CTSK (Cathepsin K) in Gallus gallus

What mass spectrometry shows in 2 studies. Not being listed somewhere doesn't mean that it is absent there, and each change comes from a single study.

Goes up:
  chondrogenic micromass cultures from chicken embryonic limb bud chondroprogenitor cells; day 15 vs day 1 of chondrogenic culture: 1.7× (n=3)
  chondrogenic micromass cultures from chicken embryonic limb bud chondroprogenitor cells; day 6 vs day 1 of chondrogenic culture: 4.7× (n=3)

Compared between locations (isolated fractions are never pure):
  Gallus gallus embryo cells; migrasomes (collagen) vs cell body: 3× higher (n=3)
  Gallus gallus embryo cells; migrasomes (trypsin) vs cell body: 2.3× higher (n=2)